## LRRC36, Leucine-rich repeat-containing protein 36, Homo sapiens

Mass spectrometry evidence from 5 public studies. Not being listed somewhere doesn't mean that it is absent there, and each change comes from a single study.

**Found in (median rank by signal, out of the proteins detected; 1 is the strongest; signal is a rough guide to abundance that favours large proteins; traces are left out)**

chorionic villi  rank 1000 of 1500 (1 study)
testis  rank 2900 of 5700 (1 study)
sperm  rank 3400 of 6300 (2 studies, 2500 to 4200)

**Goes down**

iPSC 201B7 vs parental dermal fibroblasts — human induced pluripotent stem cells 201B7 vs human dermal fibroblasts HDF1388 in culture — quantified only in Fibroblasts (n=3)